## mdh1ab – Malate dehydrogenase, Danio rerio

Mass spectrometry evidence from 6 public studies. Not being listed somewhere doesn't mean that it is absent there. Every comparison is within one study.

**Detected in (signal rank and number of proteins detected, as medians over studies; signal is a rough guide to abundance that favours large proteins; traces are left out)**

* heart ventricle	#120 of 440 (1 study)
* eye	#200 of 560 (1 study)
* embryo	#460 of 1500 (1 study)
* PAC2 cells	#1200 of 6400 (1 study)
* sperm	#1500 of 4700 (1 study)

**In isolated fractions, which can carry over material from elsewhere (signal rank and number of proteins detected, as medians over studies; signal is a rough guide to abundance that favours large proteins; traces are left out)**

* skeletal muscle, mitochondria	#260 of 1100 (1 study)

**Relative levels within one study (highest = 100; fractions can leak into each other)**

* fractions of heart ventricle: whole 100, half-decellularized extracellular matrix 28, decellularized extracellular matrix 23

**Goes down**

* day 28 (late stationary phase) vs day 4 (early exponential phase), in zebrafish PAC2 embryonic cell line cultured cells: 1.9-fold (n=3)
* day 18 (early stationary phase) vs day 7 (mid-exponential phase), in zebrafish PAC2 embryonic cell line cultured cells: 2.2-fold (n=3)